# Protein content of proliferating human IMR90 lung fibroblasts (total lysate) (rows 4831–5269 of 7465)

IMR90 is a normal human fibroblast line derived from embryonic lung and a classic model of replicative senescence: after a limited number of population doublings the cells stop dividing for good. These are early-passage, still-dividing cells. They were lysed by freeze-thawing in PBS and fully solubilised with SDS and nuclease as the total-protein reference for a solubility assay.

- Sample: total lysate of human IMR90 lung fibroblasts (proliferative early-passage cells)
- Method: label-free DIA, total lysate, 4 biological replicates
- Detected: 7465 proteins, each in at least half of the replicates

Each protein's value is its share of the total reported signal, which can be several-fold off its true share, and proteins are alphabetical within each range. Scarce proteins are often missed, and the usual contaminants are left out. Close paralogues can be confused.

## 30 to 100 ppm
- ABCB7, Iron-sulfur clusters transporter ABCB7, mitochondrial [O75027]
- ABCD1, ATP-binding cassette sub-family D member 1 [P33897]
- ACSF3, Malonate--CoA ligase ACSF3, mitochondrial [Q4G176]
- ADAM17, Disintegrin and metalloproteinase domain-containing protein 17 [P78536]
- ADAMTS12, A disintegrin and metalloproteinase with thrombospondin motifs 12 [P58397]
- AFDN, Afadin [H0Y8U8]
- AKT1S1, Proline-rich AKT1 substrate 1 [Q96B36]
- AKT3, RAC-gamma serine/threonine-protein kinase [Q9Y243]
- ALDH6A1, Methylmalonate-semialdehyde/malonate-semialdehyde dehydrogenase [acylating], mitochondrial [Q02252]
- ALG6, Dolichyl pyrophosphate Man9GlcNAc2 alpha-1,3-glucosyltransferase [Q9Y672]
- ANKLE2, Ankyrin repeat and LEM domain-containing protein 2 [Q86XL3]
- AP5M1, AP-5 complex subunit mu-1 [Q9H0R1]
- APAF1, Apoptotic protease-activating factor 1 [O14727]
- APOBEC3F, DNA dC->dU-editing enzyme APOBEC-3F [Q8IUX4]
- AREL1, Apoptosis-resistant E3 ubiquitin protein ligase 1 [O15033]
- ARFRP1, ADP-ribosylation factor-related protein 1 [Q13795]
- ARHGAP10, Rho GTPase-activating protein 10 [A1A4S6]
- ARHGAP35, Rho GTPase-activating protein 35 [Q9NRY4]
- ARHGEF10, Rho guanine nucleotide exchange factor 10 [O15013]
- ARL6IP4, ADP-ribosylation factor-like protein 6-interacting protein 4 [Q66PJ3]
- ASAP2, Arf-GAP with SH3 domain, ANK repeat and PH domain-containing protein 2 [O43150]
- ASNSD1, Asparagine synthetase domain-containing protein 1 [Q9NWL6]
- ATAD3B, ATPase family AAA domain-containing protein 3B [Q5T9A4]
- ATF6B, Cyclic AMP-dependent transcription factor ATF-6 beta [Q99941]
- ATG101, Autophagy-related protein 101 [Q9BSB4]
- ATL2, Atlastin-2 [Q8NHH9]
- ATP9A, Probable phospholipid-transporting ATPase IIA [O75110]
- BAIAP2, BAR/IMD domain-containing adapter protein 2 [Q9UQB8]
- BBX, HMG box transcription factor BBX [Q8WY36]
- BCL7C, B-cell CLL/lymphoma 7 protein family member C [Q8WUZ0]
- BIRC6, Dual E2 ubiquitin-conjugating enzyme/E3 ubiquitin-protein ligase BIRC6 [Q9NR09]
- BORCS5, BLOC-1-related complex subunit 5 [Q969J3]
- BTAF1, TATA-binding protein-associated factor 172 [O14981]
- BTBD2, BTB/POZ domain-containing protein 2 [Q9BX70]
- C1GALT1C1, C1GALT1-specific chaperone 1 [Q96EU7]
- C2CD5, C2 domain-containing protein 5 [Q86YS7]
- C2orf69, Mitochondrial protein C2orf69 [Q8N8R5]
- C8orf82, UPF0598 protein C8orf82 [Q6P1X6]
- CABIN1, Calcineurin-binding protein cabin-1 [Q9Y6J0]
- CASP7, Caspase-7 [P55210]
- CASP8, Caspase-8 [Q14790]
- CCDC88A, Girdin [Q3V6T2]
- CCM2, Cerebral cavernous malformations 2 protein [Q9BSQ5]
- CCNB2, G2/mitotic-specific cyclin-B2 [O95067]
- CCNY, Cyclin-Y [Q8ND76]
- CDCA2, Cell division cycle-associated protein 2 [Q69YH5]
- CELF2, CUGBP Elav-like family member 2 [O95319]
- CENPE, Centromere-associated protein E [Q02224]
- CHAMP1, Chromosome alignment-maintaining phosphoprotein 1 [Q96JM3]
- CHCHD6, MICOS complex subunit MIC25 [Q9BRQ6]
- CHEK2, Serine/threonine-protein kinase Chk2 [O96017]
- CLIP1, CAP-Gly domain-containing linker protein 1 [P30622]
- CNOT2, CCR4-NOT transcription complex subunit 2 [Q9NZN8]
- COA6, Cytochrome c oxidase assembly factor 6 homolog [Q5JTJ3]
- COL4A2, Collagen alpha-2(IV) chain [P08572]
- COQ8A, Atypical kinase COQ8A, mitochondrial [Q8NI60]
- COX7A2L, Cytochrome c oxidase subunit 7A2-like, mitochondrial [O14548]
- CTDSP2, Carboxy-terminal domain RNA polymerase II polypeptide A small phosphatase 2 [O14595]
- CTNNAL1, Alpha-catulin [Q9UBT7]
- CWC25, Pre-mRNA-splicing factor CWC25 homolog [Q9NXE8]
- CYB5R4, Cytochrome b5 reductase 4 [Q7L1T6]
- DAB2IP, Disabled homolog 2-interacting protein [Q5VWQ8]
- DDX28, Probable ATP-dependent RNA helicase DDX28 [Q9NUL7]
- DEPDC7, DEP domain-containing protein 7 [Q96QD5]
- DGCR2, Integral membrane protein DGCR2/IDD [P98153]
- DHRS1, Dehydrogenase/reductase SDR family member 1 [Q96LJ7]
- DIAPH2, Protein diaphanous homolog 2 [O60879]
- DIP2B, Disco-interacting protein 2 homolog B [Q9P265]
- DLC1, Rho GTPase-activating protein 7 [Q96QB1]
- DNASE1L1, Deoxyribonuclease-1-like 1 [P49184]
- DOLPP1, Dolichyldiphosphatase 1 [Q86YN1]
- DPYSL4, Dihydropyrimidinase-related protein 4 [O14531]
- DSEL, Dermatan-sulfate epimerase-like protein [Q8IZU8]
- DUS2, tRNA-dihydrouridine(20) synthase [NAD(P)+]-like [Q9NX74]
- EEF1A2, Elongation factor 1-alpha 2 [Q05639]
- EEF2K, Eukaryotic elongation factor 2 kinase [O00418]
- EEFSEC, Selenocysteine-specific elongation factor [P57772]
- ENDOG, Endonuclease G, mitochondrial [Q14249]
- EPN2, Epsin-2 [O95208]
- ERAL1, GTPase Era, mitochondrial [O75616]
- ERCC4, DNA repair endonuclease XPF [Q92889]
- EXOC6B, Exocyst complex component 6B [Q9Y2D4]
- EXOG, Nuclease EXOG, mitochondrial [Q9Y2C4]
- FAM83G, Protein FAM83G [A6ND36]
- FARS2, Phenylalanine--tRNA ligase, mitochondrial [O95363]
- FBXO30, F-box only protein 30 [Q8TB52]
- FBXO45, F-box/SPRY domain-containing protein 1 [P0C2W1]
- FBXO7, F-box only protein 7 [Q9Y3I1]
- FBXO9, F-box only protein 9 [Q9UK97]
- FBXW2, F-box/WD repeat-containing protein 2 [Q9UKT8]
- FLAD1, FAD synthase [Q8NFF5]
- FLVCR1, Choline/ethanolamine transporter FLVCR1 [Q9Y5Y0]
- FMNL2, Formin-like protein 2 [Q96PY5]
- FMNL3, Formin-like protein 3 [Q8IVF7]
- FNBP1L, Formin-binding protein 1-like [Q5T0N5]
- FOSL2, Fos-related antigen 2 [P15408]
- FRYL, Protein furry homolog-like [O94915]
- FUNDC1, FUN14 domain-containing protein 1 [Q8IVP5]
- FURIN, Furin [P09958]
- GDAP1, Ganglioside induced differentiation associated protein 1 [A0A6Q8PGL3]
- GDE1, Glycerophosphodiester phosphodiesterase 1 [Q9NZC3]
- GEMIN8, Gem-associated protein 8 [Q9NWZ8]
- GGA3, ADP-ribosylation factor-binding protein GGA3 [Q9NZ52]
- GGT7, Glutathione hydrolase 7 [Q9UJ14]
- GLCE, D-glucuronyl C5-epimerase [O94923]
- GLMN, Glomulin [Q92990]
- GNPTAB, N-acetylglucosamine-1-phosphotransferase subunits alpha/beta [Q3T906]
- GORAB, RAB6-interacting golgin [Q5T7V8]
- GPATCH11, G patch domain-containing protein 11 [Q8N954]
- GSTM4, Glutathione S-transferase Mu 4 [Q03013]
- GTF3C4, General transcription factor 3C polypeptide 4 [Q9UKN8]
- HACD1, Very-long-chain (3R)-3-hydroxyacyl-CoA dehydratase 1 [B0YJ81]
- HDAC7, Histone deacetylase 7 [Q8WUI4]
- HDGFL3, Hepatoma-derived growth factor-related protein 3 [Q9Y3E1]
- HERPUD2, Homocysteine-responsive endoplasmic reticulum-resident ubiquitin-like domain member 2 protein [Q9BSE4]
- HNRNPLL, Heterogeneous nuclear ribonucleoprotein L-like [Q8WVV9]
- HSPA4L, Heat shock 70 kDa protein 4L [O95757]
- IL13RA1, Interleukin-13 receptor subunit alpha-1 [P78552]
- INTS13, Integrator complex subunit 13 [Q9NVM9]
- INTS4, Integrator complex subunit 4 [Q96HW7]
- ISCU, Iron-sulfur cluster assembly enzyme ISCU [Q9H1K1]
- KAT7, Histone acetyltransferase KAT7 [O95251]
- KCNK2, Potassium channel subfamily K member 2 [O95069]
- KCTD12, BTB/POZ domain-containing protein KCTD12 [Q96CX2]
- KCTD15, BTB/POZ domain-containing protein KCTD15 [Q96SI1]
- KCTD9, BTB/POZ domain-containing protein KCTD9 [Q7L273]
- KDM2A, Lysine-specific demethylase 2A [Q9Y2K7]
- KIF20A, Kinesin-like protein KIF20A [O95235]
- KLHDC2, Kelch domain-containing protein 2 [Q9Y2U9]
- KMT2D, Histone-lysine N-methyltransferase 2D [O14686]
- KTI12, Protein KTI12 homolog [Q96EK9]
- LIMK1, LIM domain kinase 1 [P53667]
- LRIG1, Leucine-rich repeats and immunoglobulin-like domains protein 1 [Q96JA1]
- LRRC57, Leucine-rich repeat-containing protein 57 [Q8N9N7]
- LRRFIP2, Leucine-rich repeat flightless-interacting protein 2 [Q9Y608]
- LTN1, E3 ubiquitin-protein ligase listerin [O94822]
- LZTFL1, Leucine zipper transcription factor-like protein 1 [Q9NQ48]
- MAPRE2, Microtubule-associated protein RP/EB family member 2 [Q15555]
- MBIP, MAP3K12-binding inhibitory protein 1 [Q9NS73]
- MCCC1, Methylcrotonoyl-CoA carboxylase subunit alpha, mitochondrial [Q96RQ3]
- MDFIC, MyoD family inhibitor domain-containing protein [Q9P1T7]
- MED14, Mediator of RNA polymerase II transcription subunit 14 [O60244]
- MED30, Mediator of RNA polymerase II transcription subunit 30 [Q96HR3]
- METTL14, N(6)-adenosine-methyltransferase non-catalytic subunit METTL14 [Q9HCE5]
- MGAT5, Alpha-1,6-mannosylglycoprotein 6-beta-N-acetylglucosaminyltransferase A [Q09328]
- MICALL1, MICAL-like protein 1 [Q8N3F8]
- MICU3, Calcium uptake protein 3, mitochondrial [Q86XE3]
- MIGA2, Mitoguardin 2 [Q7L4E1]
- MLLT1, Protein ENL [Q03111]
- MME, Neprilysin [P08473]
- MORC3, MORC family CW-type zinc finger protein 3 [Q14149]
- MRTFA, Myocardin related transcription factor A [A0A494BZX7]
- MT-ND4, NADH-ubiquinone oxidoreductase chain 4 [P03905]
- MTMR1, Phosphatidylinositol-3-phosphate phosphatase MTMR1 [Q13613]
- MTMR12, Myotubularin-related protein 12 [Q9C0I1]
- MTOR, Serine/threonine-protein kinase mTOR [P42345]
- MTPAP, Poly(A) RNA polymerase, mitochondrial [Q9NVV4]
- MYO10, Unconventional myosin-X [Q9HD67]
- MYPN, Myopalladin [Q86TC9]
- NAA16, N-alpha-acetyltransferase 16, NatA auxiliary subunit [Q6N069]
- NDUFAF1, Complex I intermediate-associated protein 30, mitochondrial [Q9Y375]
- NEK1, Serine/threonine-protein kinase Nek1 [Q96PY6]
- NEK3, Serine/threonine-protein kinase Nek3 [P51956]
- NFATC2IP, NFATC2-interacting protein [Q8NCF5]
- NID1, Nidogen-1 [P14543]
- NISCH, Nischarin [Q9Y2I1]
- NMI, N-myc-interactor [Q13287]
- NOL7, U3 small nucleolar RNA-associated protein NOL7 [Q9UMY1]
- NPEPL1, Probable aminopeptidase NPEPL1 [Q8NDH3]
- NPR2, Atrial natriuretic peptide receptor 2 [P20594]
- NTAN1, Protein N-terminal asparagine amidohydrolase [Q96AB6]
- NUFIP2, FMR1-interacting protein NUFIP2 [Q7Z417]
- OAF, Out at first protein homolog [Q86UD1]
- OGFR, Opioid growth factor receptor [Q9NZT2]
- OSBPL5, Oxysterol-binding protein-related protein 5 [Q9H0X9]
- OSGEPL1, tRNA N6-adenosine threonylcarbamoyltransferase, mitochondrial [Q9H4B0]
- P4HTM, Transmembrane prolyl 4-hydroxylase [Q9NXG6]
- PCDH18, Protocadherin-18 [Q9HCL0]
- PDE6D, Retinal rod rhodopsin-sensitive cGMP 3',5'-cyclic phosphodiesterase subunit delta [O43924]
- PHF8, Histone lysine demethylase PHF8 [Q9UPP1]
- PHKA2, Phosphorylase b kinase regulatory subunit alpha, liver isoform [P46019]
- PHLDB2, Pleckstrin homology-like domain family B member 2 [Q86SQ0]
- PIGO, GPI ethanolamine phosphate transferase 3, catalytic subunit [Q8TEQ8]
- PLA2G4A, Cytosolic phospholipase A2 [P47712]
- PLIN2, Perilipin-2 [Q99541]
- PLTP, Phospholipid transfer protein [P55058]
- PLXNA1, Plexin-A1 [Q9UIW2]
- PLXNA3, Plexin-A3 [P51805]
- PNKD, Probable thioesterase PNKD [Q8N490]
- POLD2, DNA polymerase delta subunit 2 [A0A087WWF6]
- POLE3, DNA polymerase epsilon subunit 3 [Q9NRF9]
- POMGNT1, Protein O-linked-mannose beta-1,2-N-acetylglucosaminyltransferase 1 [Q8WZA1]
- PPP1R10, Serine/threonine-protein phosphatase 1 regulatory subunit 10 [Q96QC0]
- PPP1R9B, Neurabin-2 [Q96SB3]
- PPP2R5B, Serine/threonine-protein phosphatase 2A 56 kDa regulatory subunit beta isoform [Q15173]
- PQBP1, Polyglutamine-binding protein 1 [O60828]
- PRR14L, Protein PRR14L [Q5THK1]
- PRSS23, Serine protease 23 [O95084]
- PRUNE2, Protein prune homolog 2 [Q8WUY3]
- PSMG3, Proteasome assembly chaperone 3 [Q9BT73]
- PTAR1, Protein prenyltransferase alpha subunit repeat-containing protein 1 [Q7Z6K3]
- PTP4A1, Protein tyrosine phosphatase type IVA 1 [Q93096]
- PTPRA, Receptor-type tyrosine-protein phosphatase alpha [P18433]
- QNG1, Queuosine 5'-phosphate N-glycosylase/hydrolase [Q5T6V5]
- RAB23, Ras-related protein Rab-23 [Q9ULC3]
- RAB30, Ras-related protein Rab-30 [Q15771]
- RAD1, Cell cycle checkpoint protein RAD1 [O60671]
- RAD17, Cell cycle checkpoint protein RAD17 [O75943]
- RAD54L2, Helicase ARIP4 [Q9Y4B4]
- RALGAPA1, Ral GTPase activating protein catalytic subunit alpha 1 [A0A1B0GUI1]
- RALGPS2, Ras-specific guanine nucleotide-releasing factor RalGPS2 [Q86X27]
- RCOR1, REST corepressor 1 [Q9UKL0]
- RFX1, MHC class II regulatory factor RFX1 [P22670]
- RGS20, Regulator of G-protein signaling 20 [O76081]
- RHOT1, Mitochondrial Rho GTPase 1 [Q8IXI2]
- RIN3, Ras and Rab interactor 3 [Q8TB24]
- RING1, E3 ubiquitin-protein ligase RING1 [Q06587]
- RIPK2, Receptor-interacting serine/threonine-protein kinase 2 [O43353]
- RNF13, E3 ubiquitin-protein ligase RNF13 [O43567]
- RNF214, RING finger protein 214 [Q8ND24]
- RNF31, E3 ubiquitin-protein ligase RNF31 [Q96EP0]
- RPP38, Ribonuclease P protein subunit p38 [P78345]
- RPS6KA4, Ribosomal protein S6 kinase alpha-4 [O75676]
- RPTOR, Regulatory-associated protein of mTOR [Q8N122]
- RTL8C, Retrotransposon Gag-like protein 8C [A6ZKI3]
- RTN2, Reticulon-2 [O75298]
- SAMD4B, Protein Smaug homolog 2 [Q5PRF9]
- SAMTOR, S-adenosylmethionine sensor upstream of mTORC1 [Q1RMZ1]
- SARAF, Store-operated calcium entry-associated regulatory factor [Q96BY9]
- SBF2, Myotubularin-related protein 13 [Q86WG5]
- SDSL, Serine dehydratase-like [Q96GA7]
- SEL1L3, Protein sel-1 homolog 3 [Q68CR1]
- SEMA3C, Semaphorin-3C [Q99985]
- SFXN5, Sideroflexin-5 [Q8TD22]
- SGF29, SAGA-associated factor 29 [Q96ES7]
- SIDT2, SID1 transmembrane family member 2 [Q8NBJ9]
- SIK2, Serine/threonine-protein kinase SIK2 [Q9H0K1]
- SIPA1, Signal-induced proliferation-associated protein 1 [Q96FS4]
- SLC15A4, Solute carrier family 15 member 4 [Q8N697]
- SLC25A19, Mitochondrial thiamine pyrophosphate carrier [Q9HC21]
- SLC25A46, Mitochondrial outer membrane protein SLC25A46 [Q96AG3]
- SLC27A4, Long-chain fatty acid transport protein 4 [Q6P1M0]
- SLC30A5, Proton-coupled zinc antiporter SLC30A5 [Q8TAD4]
- SLC36A1, Proton-coupled amino acid transporter 1 [Q7Z2H8]
- SLC39A10, Zinc transporter ZIP10 [Q9ULF5]
- SLC4A4, Electrogenic sodium bicarbonate cotransporter 1 [Q9Y6R1]
- SLC66A2, Solute carrier family 66 member 2 [Q8N2U9]
- SMARCAL1, SWI/SNF-related matrix-associated actin-dependent regulator of chromatin subfamily A-like protein 1 [Q9NZC9]
- SNIP1, Smad nuclear-interacting protein 1 [Q8TAD8]
- SPAST, Spastin [Q9UBP0]
- SRBD1, S1 RNA-binding domain-containing protein 1 [Q8N5C6]
- SRFBP1, Serum response factor-binding protein 1 [Q8NEF9]
- SRXN1, Sulfiredoxin-1 [Q9BYN0]
- SSH3, Protein phosphatase Slingshot homolog 3 [Q8TE77]
- STAG2, Cohesin subunit SA-2 [Q8N3U4]
- STARD3, StAR-related lipid transfer protein 3 [Q14849]
- STAU2, Double-stranded RNA-binding protein Staufen homolog 2 [E7EPX0]
- STIM1, Stromal interaction molecule 1 [H0YDB2]
- STK10, Serine/threonine-protein kinase 10 [O94804]
- STK25, Serine/threonine-protein kinase 25 [O00506]
- STRBP, Spermatid perinuclear RNA-binding protein [Q96SI9]
- STS, Steryl-sulfatase [P08842]
- SUGP2, SURP and G-patch domain-containing protein 2 [Q8IX01]
- SVIL, Supervillin [O95425]
- SYNJ2, Synaptojanin-2 [O15056]
- SYT1, Synaptotagmin-1 [P21579]
- TACC1, Transforming acidic coiled-coil-containing protein 1 [O75410]
- TBC1D20, TBC1 domain family member 20 [Q96BZ9]
- TERF2IP, Telomeric repeat-binding factor 2-interacting protein 1 [Q9NYB0]
- TFE3, Transcription factor E3 [P19532]
- THNSL1, Threonine synthase-like 1 [Q8IYQ7]
- THOC2, THO complex subunit 2 [Q8NI27]
- THOC5, THO complex subunit 5 [Q13769]
- THOC7, THO complex subunit 7 [Q6I9Y2]
- THSD4, Thrombospondin type-1 domain-containing protein 4 [Q6ZMP0]
- TMEM120B, Transmembrane protein 120B [A0PK00]
- TMEM131, Transmembrane protein 131 [Q92545]
- TMEM184B, Transmembrane protein 184B [Q9Y519]
- TMEM200B, Transmembrane protein 200B [Q69YZ2]
- TMEM248, Transmembrane protein 248 [Q9NWD8]
- TMEM260, Protein O-mannosyl-transferase TMEM260 [Q9NX78]
- TMEM35A, Novel acetylcholine receptor chaperone [Q53FP2]
- TOE1, Target of EGR1 protein 1 [Q96GM8]
- TP53I11, Tumor protein p53-inducible protein 11 [O14683]
- TRIP10, Cdc42-interacting protein 4 [Q15642]
- TRRAP, Transformation/transcription domain associated protein [H0Y4W2]
- TTC39B, Tetratricopeptide repeat protein 39B [Q5VTQ0]
- TUBB4A, Tubulin beta-4A chain [P04350]
- TUSC1, Tumor suppressor candidate gene 1 protein [Q2TAM9]
- TUT7, Terminal uridylyltransferase 7 [Q5VYS8]
- TYW1, S-adenosyl-L-methionine-dependent tRNA 4-demethylwyosine synthase TYW1 [Q9NV66]
- UFSP2, Ufm1-specific protease 2 [Q9NUQ7]
- UHRF2, E3 ubiquitin-protein ligase UHRF2 [Q96PU4]
- USP13, Ubiquitin carboxyl-terminal hydrolase 13 [Q92995]
- USP32, Ubiquitin carboxyl-terminal hydrolase 32 [Q8NFA0]
- USP33, Ubiquitin carboxyl-terminal hydrolase 33 [Q8TEY7]
- USP8, Ubiquitin carboxyl-terminal hydrolase 8 [P40818]
- VIPAS39, Spermatogenesis-defective protein 39 homolog [Q9H9C1]
- VIRMA, Protein virilizer homolog [Q69YN4]
- VPS11, Vacuolar protein sorting-associated protein 11 homolog [Q9H270]
- VPS13C, Intermembrane lipid transfer protein VPS13C [Q709C8]
- VPS36, Vacuolar protein-sorting-associated protein 36 [Q86VN1]
- VPS50, Syndetin [Q96JG6]
- WASF3, Actin-binding protein WASF3 [Q9UPY6]
- WASL, Actin nucleation-promoting factor WASL [O00401]
- WDR24, GATOR2 complex protein WDR24 [Q96S15]
- WDR4, tRNA (guanine-N(7)-)-methyltransferase non-catalytic subunit WDR4 [P57081]
- WDR74, WD repeat-containing protein 74 [Q6RFH5]
- WDR75, WD repeat-containing protein 75 [Q8IWA0]
- WDR91, WD repeat-containing protein 91 [A4D1P6]
- WEE1, Wee1-like protein kinase [P30291]
- WWP1, NEDD4-like E3 ubiquitin-protein ligase WWP1 [Q9H0M0]
- XPR1, Solute carrier family 53 member 1 [Q9UBH6]
- XXYLT1, Xyloside xylosyltransferase 1 [Q8NBI6]
- ZC3H14, Zinc finger CCCH domain-containing protein 14 [Q6PJT7]
- ZC3HAV1L, Zinc finger CCCH-type antiviral protein 1-like [Q96H79]
- ZCCHC3, Zinc finger CCHC domain-containing protein 3 [Q9NUD5]
- ZGPAT, Zinc finger CCCH-type with G patch domain-containing protein [Q8N5A5]
- ZNF185, Zinc finger protein 185 [O15231]
- ZNF512, Zinc finger protein 512 [Q96ME7]
- ZNF598, E3 ubiquitin-protein ligase ZNF598 [Q86UK7]
- ZWILCH, Protein zwilch homolog [Q9H900]

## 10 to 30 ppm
- ALDH3A2, Aldehyde dehydrogenase family 3 member A2 [P51648]
- ANKHD1, Ankyrin repeat and KH domain-containing protein 1 [Q8IWZ3]
- ANO1, Anoctamin-1 [Q5XXA6]
- ARHGEF17, Rho guanine nucleotide exchange factor 17 [Q96PE2]
- ARRDC3, Arrestin domain-containing protein 3 [Q96B67]
- ATRN, Attractin [O75882]
- BCKDK, Branched-chain alpha-ketoacid dehydrogenase kinase [O14874]
- BORCS6, BLOC-1-related complex subunit 6 [Q96GS4]
- C1orf174, UPF0688 protein C1orf174 [Q8IYL3]
- CAMKMT, Calmodulin-lysine N-methyltransferase [Q7Z624]
- CCDC80, Coiled-coil domain-containing protein 80 [Q76M96]
- CCDC90B, Coiled-coil domain-containing protein 90B, mitochondrial [Q9GZT6]
- CCPG1, Cell cycle progression protein 1 [Q9ULG6]
- CENPC, Centromere protein C [Q03188]
- CHAC2, Glutathione-specific gamma-glutamylcyclotransferase 2 [Q8WUX2]
- CLASP2, CLIP-associating protein 1 [A0A804HJG7]
- CNOT10, CCR4-NOT transcription complex subunit 10 [Q9H9A5]
- COL14A1, Collagen alpha-1(XIV) chain [Q05707]
- COX11, Cytochrome c oxidase assembly protein COX11, mitochondrial [Q9Y6N1]
- CRABP2, Cellular retinoic acid-binding protein 2 [P29373]
- DDHD1, Phospholipase DDHD1 [Q8NEL9]
- DDHD2, Triacylglycerol hydrolase DDHD2 [O94830]
- DENND4B, DENN domain-containing protein 4B [O75064]
- DOCK11, Dedicator of cytokinesis protein 11 [Q5JSL3]
- DOK1, Docking protein 1 [Q99704]
- DTWD2, tRNA-uridine aminocarboxypropyltransferase 2 [Q8NBA8]
- EDC3, Enhancer of mRNA-decapping protein 3 [Q96F86]
- ELAC1, Zinc phosphodiesterase ELAC protein 1 [Q9H777]
- EPHA4, Ephrin type-A receptor 4 [P54764]
- FN3K, Fructosamine-3-kinase [Q9H479]
- FNDC3A, Fibronectin type-III domain-containing protein 3A [Q9Y2H6]
- GCLC, Glutamate--cysteine ligase catalytic subunit [P48506]
- GGA2, ADP-ribosylation factor-binding protein GGA2 [Q9UJY4]
- GIT2, ARF GTPase-activating protein GIT2 [Q14161]
- GNAI1, Guanine nucleotide-binding protein G(i) subunit alpha-1 [P63096]
- GPX7, Glutathione peroxidase 7 [Q96SL4]
- HTT, Huntingtin [P42858]
- IL17RA, Interleukin-17 receptor A [Q96F46]
- INPP1, Inositol polyphosphate 1-phosphatase [P49441]
- INPP4A, Inositol polyphosphate-4-phosphatase type I A [Q96PE3]
- KANK1, KN motif and ankyrin repeat domains 1 [A0A8I5KRP2]
- KBTBD2, Kelch repeat and BTB domain-containing protein 2 [Q8IY47]
- KIAA1191, Putative monooxygenase p33MONOX [Q96A73]
- KIF13B, Kinesin-like protein KIF13B [Q9NQT8]
- KLC4, Kinesin light chain 4 [Q9NSK0]
- KXD1, KxDL motif-containing protein 1 [Q9BQD3]
- LSM14B, Protein LSM14 homolog B [Q9BX40]
- MAEA, E3 ubiquitin-protein transferase MAEA [Q7L5Y9]
- MAN2A2, Alpha-mannosidase 2x [P49641]
- MATN2, Matrilin-2 [O00339]
- MBD1, Methyl-CpG-binding domain protein 1 [Q9UIS9]
- MBD2, Methyl-CpG-binding domain protein 2 [Q9UBB5]
- MCCC2, Methylcrotonoyl-CoA carboxylase beta chain, mitochondrial [Q9HCC0]
- MFN1, Mitofusin-1 [Q8IWA4]
- MTHFR, Methylenetetrahydrofolate reductase (NADPH) [P42898]
- MYCBP, c-Myc-binding protein [Q99417]
- NAP1L5, Nucleosome assembly protein 1-like 5 [Q96NT1]
- NF1, Neurofibromin [P21359]
- NFKBIB, NF-kappa-B inhibitor beta [Q15653]
- NGLY1, Peptide-N(4)-(N-acetyl-beta-glucosaminyl)asparagine amidase [Q96IV0]
- NMD3, 60S ribosomal export protein NMD3 [Q96D46]
- NMT2, Glycylpeptide N-tetradecanoyltransferase 2 [O60551]
- NPR3, Atrial natriuretic peptide receptor 3 [P17342]
- NSD2, Histone-lysine N-methyltransferase NSD2 [O96028]
- NTAQ1, Protein N-terminal glutamine amidohydrolase [A0A3B3ITD7]
- NUDT15, Nucleotide triphosphate diphosphatase NUDT15 [Q9NV35]
- ORC4, Origin recognition complex subunit 4 [O43929]
- OTUD7B, OTU domain-containing protein 7B [Q6GQQ9]
- PAM, Peptidyl-glycine alpha-amidating monooxygenase [P19021]
- PARS2, Probable proline--tRNA ligase, mitochondrial [Q7L3T8]
- PATL1, Protein PAT1 homolog 1 [Q86TB9]
- PDCL, Phosducin-like protein [Q13371]
- PHKB, Phosphorylase b kinase regulatory subunit beta [Q93100]
- PI4KB, Phosphatidylinositol 4-kinase beta [Q9UBF8]
- PIK3CA, Phosphatidylinositol 4,5-bisphosphate 3-kinase catalytic subunit alpha isoform [P42336]
- POLR3A, DNA-directed RNA polymerase III subunit RPC1 [O14802]
- PPFIA1, Liprin-alpha-1 [Q13136]
- PPIL2, RING-type E3 ubiquitin-protein ligase PPIL2 [Q13356]
- PPP2R3A, Serine/threonine-protein phosphatase 2A regulatory subunit B'' subunit alpha [Q06190]
- PPP4R2, Serine/threonine-protein phosphatase 4 regulatory subunit 2 [Q9NY27]
- PRRC2C, Protein PRRC2C [Q9Y520]
- PTPRS, Receptor-type tyrosine-protein phosphatase S [Q13332]
- RABEP1, Rab GTPase-binding effector protein 1 [Q15276]
- RALGAPB, Ral GTPase-activating protein subunit beta [Q86X10]
- RASAL2, Ras GTPase-activating protein nGAP [Q9UJF2]
- RBM7, RNA-binding protein 7 [Q9Y580]
- RCC1L, RCC1-like G exchanging factor-like protein [Q96I51]
- RNF20, E3 ubiquitin-protein ligase BRE1A [Q5VTR2]
- RNGTT, mRNA-capping enzyme [O60942]
- RPIA, Ribose-5-phosphate isomerase [P49247]
- SACS, Sacsin [Q9NZJ4]
- SAT2, Thialysine N-epsilon-acetyltransferase [Q96F10]
- SCAF11, Protein SCAF11 [Q99590]
- SETX, Probable helicase senataxin [Q7Z333]
- SH2D4A, SH2 domain-containing protein 4A [Q9H788]
- SLC12A7, Solute carrier family 12 member 7 [Q9Y666]
- SLC35A1, CMP-sialic acid transporter [P78382]
- SRGAP2, SLIT-ROBO Rho GTPase-activating protein 2 [O75044]
- STAG1, Cohesin subunit SA-1 [Q8WVM7]
- TAOK3, Serine/threonine-protein kinase TAO3 [Q9H2K8]
- TBC1D9, TBC1 domain family member 9 [Q6ZT07]
- TBCEL, Tubulin-specific chaperone cofactor E-like protein [Q5QJ74]
- TDRD7, Tudor domain-containing protein 7 [Q8NHU6]
- TGOLN2, Trans-Golgi network integral membrane protein 2 [O43493]
- TJAP1, Tight junction-associated protein 1 [Q5JTD0]
- TMEM128, Transmembrane protein 128 [Q5BJH2]
- TMEM63A, Mechanosensitive cation channel TMEM63A [O94886]
- TMF1, TATA element modulatory factor [P82094]
- TRAF7, E3 ubiquitin-protein ligase TRAF7 [Q6Q0C0]
- TRAPPC11, Trafficking protein particle complex subunit 11 [Q7Z392]
- TRIM21, E3 ubiquitin-protein ligase TRIM21 [P19474]
- TRMT61A, tRNA (adenine(58)-N(1))-methyltransferase catalytic subunit TRMT61A [Q96FX7]
- TRUB2, Pseudouridylate synthase TRUB2, mitochondrial [O95900]
- TTI1, TELO2-interacting protein 1 homolog [O43156]
- TTK, Dual specificity protein kinase TTK [P33981]
- ZDHHC5, Palmitoyltransferase ZDHHC5 [Q9C0B5]
- ZRANB2, Zinc finger Ran-binding domain-containing protein 2 [O95218]